**Si:dkey-122a22.2 (si:dkey-122a22.2), Danio rerio [F8W4T1]**

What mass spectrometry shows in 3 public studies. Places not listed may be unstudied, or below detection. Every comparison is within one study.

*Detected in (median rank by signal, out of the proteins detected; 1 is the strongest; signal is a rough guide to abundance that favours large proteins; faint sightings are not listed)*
liver	#3000 of 5200 (1 study)
PAC2 cells	#3600 of 6400 (1 study)
embryo	#5100 of 7700 (1 study)

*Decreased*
zebrafish PAC2 embryonic cell line cultured cells | day 28 (late stationary phase) vs day 4 (early exponential phase) | 1.7× (n=3)
zebrafish PAC2 embryonic cell line cultured cells | day 18 (early stationary phase) vs day 7 (mid-exponential phase) | 1.5× (n=3)